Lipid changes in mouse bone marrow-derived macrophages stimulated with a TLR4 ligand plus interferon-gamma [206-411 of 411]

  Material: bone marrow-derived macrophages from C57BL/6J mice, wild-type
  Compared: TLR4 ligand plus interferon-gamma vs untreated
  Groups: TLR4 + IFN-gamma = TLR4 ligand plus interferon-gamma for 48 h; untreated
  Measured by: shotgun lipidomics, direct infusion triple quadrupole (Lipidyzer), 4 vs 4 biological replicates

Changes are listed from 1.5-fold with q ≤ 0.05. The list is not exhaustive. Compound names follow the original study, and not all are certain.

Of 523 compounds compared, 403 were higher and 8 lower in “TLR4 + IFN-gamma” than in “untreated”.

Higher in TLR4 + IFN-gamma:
CE 22:6: 6.7-fold; TG 18:0_38:3: 6.7-fold; TG 18:1_37:1: 6.6-fold; TG 20:1_36:3: 6.6-fold; TG 18:0_36:0: 6.5-fold; TG 20:2_34:1: 6.5-fold; TG 20:3_36:2: 6.5-fold; TG 18:1_38:3: 6.4-fold; TG 18:1_36:2: 6.4-fold; TG 18:1_40:2: 6.2-fold; TG 20:1_34:2: 6.2-fold; TG 20:3_36:1: 5.9-fold; Cer 18:0;O2/16:0: 5.9-fold; TG 16:1_35:2: 5.7-fold; TG 20:2_34:0: 5.7-fold; TG 20:1_34:1: 5.7-fold; Cer 18:1;O2/24:0: 5.6-fold; TG 18:0_38:2: 5.5-fold; TG 16:1_38:2: 5.5-fold; Cer 18:0;O2/24:0: 5.4-fold; CE 20:3: 5.4-fold; Cer 18:1;O2/26:1: 5.4-fold; TG 20:0_36:2: 5.4-fold; TG 15:0_40:7: 5.4-fold; TG 18:1_37:2: 5.4-fold; PE 16:0/18:2: 5.3-fold.
PC 16:0/14:1: 5.2-fold; PE O-18:0/18:2: 5.1-fold; Cer 18:1;O2/22:0: 5-fold; Cer 18:1;O2/24:1: 4.9-fold; Cer 18:1;O2/18:0: 4.9-fold; TG 20:1_34:0: 4.9-fold; TG 20:2_36:2: 4.7-fold; TG 20:2_34:2: 4.6-fold; TG 20:2_36:1: 4.6-fold; Cer 18:0;O2/24:1: 4.4-fold; Cer 18:1;O2/22:1: 4.4-fold; PE 16:0/20:4: 4.3-fold; PC 14:0/14:0: 4.2-fold; TG 18:1_38:2: 4.1-fold; PE 14:0/20:4: 4.1-fold; PE 16:0/22:4: 4.1-fold; Cer 18:1;O2/20:0: 4.1-fold; TG 20:1_36:1: 3.9-fold; Cer 18:0;O2/22:0: 3.9-fold; TG 20:1_36:2: 3.9-fold; PE 17:0/20:4: 3.8-fold; PE 18:0/18:2: 3.7-fold; PE 16:0/22:6: 3.7-fold; CE 18:2: 3.7-fold; TG 20:4_38:4: 3.5-fold; CE 18:3: 3.4-fold.
PC 18:0/22:6: 3.4-fold; PC 16:0/22:4: 3.4-fold; PE O-18:0/22:6: 3.3-fold; PE O-18:0/20:4: 3.3-fold; DG 14:0_16:0: 3.3-fold; CE 20:5: 3.3-fold; PC 17:0/16:1: 3.2-fold; TG 20:4_36:4: 3.2-fold; PE 17:0/22:6: 3.1-fold; PE 18:0/22:4: 3.1-fold; PC 16:0/22:6: 3.1-fold; PC 14:0/20:4: 3-fold; PC 18:0/20:1: 3-fold; PE 16:0/17:0: 3-fold; PC 16:0/12:0: 3-fold; PC 17:0/18:1: 3-fold; PE 17:0/20:3: 2.9-fold; PC 18:0/18:1: 2.9-fold; PC 16:0/20:4: 2.9-fold; PC 14:0/18:2: 2.9-fold; PE 16:0/20:3: 2.9-fold; PE 17:0/22:5: 2.8-fold; PC 18:0/22:4: 2.8-fold; PC 18:0/16:1: 2.8-fold; PC 16:0/22:5: 2.8-fold; PC 18:0/18:0: 2.8-fold.
PC 18:0/12:0: 2.8-fold; HexCer with a 26:0 acyl chain: 2.7-fold; PC 18:0/18:2: 2.7-fold; PC 16:0/18:2: 2.7-fold; PE 17:0/16:1: 2.7-fold; PE 16:0/16:1: 2.7-fold; PE O-16:0/18:2: 2.6-fold; PE 18:0/18:3: 2.6-fold; PC 16:0/18:3: 2.6-fold; PE O-18:0/18:1: 2.6-fold; PC 16:0/18:1: 2.6-fold; PC 14:0/20:1: 2.6-fold; PC 20:0/18:1: 2.6-fold; PE 18:0/17:0: 2.6-fold; PE O-18:0/16:1: 2.6-fold; PE O-16:0/22:6: 2.6-fold; CE 20:4: 2.6-fold; TG 18:2_35:2: 2.6-fold; PE 18:0/22:6: 2.5-fold; PE 18:0/14:1: 2.5-fold; PE O-18:0/22:4: 2.5-fold; PE 18:0/20:4: 2.5-fold; PE 14:0/18:1: 2.5-fold; PE 16:0/18:1: 2.4-fold; PC 14:0/18:1: 2.4-fold; PE 18:2/18:2: 2.4-fold.
PC 18:0/22:5: 2.4-fold; PC 18:0/20:4: 2.4-fold; DG 16:0_20:4: 2.4-fold; PE O-16:0/20:4: 2.4-fold; TG 12:0_26:0: 2.4-fold; PC 15:0/16:1: 2.4-fold; LPE 18:2: 2.4-fold; PE 18:0/16:1: 2.3-fold; DG 16:0_22:5: 2.3-fold; PE O-16:0/22:4: 2.3-fold; PE 17:0/18:1: 2.3-fold; PC 16:0/20:1: 2.3-fold; DG 18:0_22:6: 2.2-fold; PC 16:0/14:0: 2.2-fold; DG 16:0_16:0: 2.2-fold; TG 12:0_24:0: 2.2-fold; PE P-18:0/18:2: 2.2-fold; PC 16:0/20:2: 2.2-fold; PC 12:0/18:1: 2.2-fold; PC 18:0/20:2: 2.2-fold; PC 16:0/18:0: 2.2-fold; PE O-18:0/20:3: 2.2-fold; DG 16:0_22:6: 2.1-fold; PE 18:0/18:1: 2.1-fold; PC 14:0/20:3: 2.1-fold; LPE 17:0: 2.1-fold.
PC 16:0/20:3: 2.1-fold; PE O-16:0/18:1: 2.1-fold; PE P-16:0/18:2: 2.1-fold; PE O-18:0/18:0: 2.1-fold; DG 16:1_18:0: 2.1-fold; PC 18:0/14:0: 2.1-fold; PC 15:0/18:1: 2-fold; PE P-18:0/18:0: 2-fold; LPE 20:4: 2-fold; PE 16:0/20:2: 2-fold; HexCer with a 24:0 acyl chain: 2-fold; PE 18:0/16:0: 2-fold; PE 14:0/16:1: 2-fold; FA 20:5: 2-fold; LPE 16:0: 2-fold; FA 24:0: 2-fold; PE 18:0/18:0: 2-fold; PE 18:0/15:0: 2-fold; FA 15:0: 2-fold; PE P-18:0/22:6: 2-fold; PE 18:1/14:1: 2-fold; PE O-16:0/16:1: 2-fold; DG 18:1_22:4: 1.9-fold; PE 18:2/16:1: 1.9-fold; PE P-18:0/20:4: 1.9-fold; PC 18:0/20:3: 1.9-fold.
DG 16:0_16:1: 1.8-fold; FA 14:0: 1.8-fold; PC 16:0/16:1: 1.8-fold; HexCer 18:1;O2/16:0: 1.8-fold; FA 22:5: 1.7-fold; PE P-16:0/22:6: 1.7-fold; FA 22:6: 1.7-fold; LPE 18:0: 1.7-fold; DG 16:0_18:2: 1.7-fold; PE O-18:0/20:2: 1.7-fold; PE P-18:1/18:2: 1.7-fold; PE 18:1/18:2: 1.7-fold; PE 18:0/20:2: 1.7-fold; PC 14:0/16:1: 1.7-fold; SM 18:1;O2/26:0: 1.7-fold; PE 16:0/14:0: 1.7-fold; PE 18:0/20:3: 1.7-fold; PE P-16:0/20:4: 1.7-fold; PE 18:1/22:4: 1.7-fold; PE 18:0/14:0: 1.7-fold; PE P-14:0/18:1: 1.6-fold; FA 18:2: 1.6-fold; DG 18:0_18:1: 1.6-fold; FA 20:1: 1.6-fold; DG 14:0_18:1: 1.6-fold; FA 22:1: 1.6-fold.
DG 15:0_18:1: 1.6-fold; PC 20:0/16:1: 1.6-fold; PE 18:1/18:3: 1.6-fold; FA 18:3: 1.6-fold; LPC 17:0: 1.6-fold; FA 20:2: 1.6-fold; PE 18:0/22:2: 1.6-fold; FA 20:0: 1.6-fold; FA 22:0: 1.6-fold; PE 18:0/20:1: 1.6-fold; PE P-16:1/18:1: 1.6-fold; HexCer with a 26:1 acyl chain: 1.6-fold; FA 17:0: 1.6-fold; DG 16:0_18:1: 1.6-fold; DG 14:0_16:1: 1.6-fold; SM 18:1;O2/14:0: 1.6-fold; LPE 20:3: 1.5-fold; PE O-16:0/18:0: 1.5-fold; FA 16:0: 1.5-fold; PE 18:2/20:4: 1.5-fold; PE O-16:0/20:3: 1.5-fold; FA 24:1: 1.5-fold; DG 16:0_18:0: 1.5-fold; PE 15:0/18:1: 1.5-fold.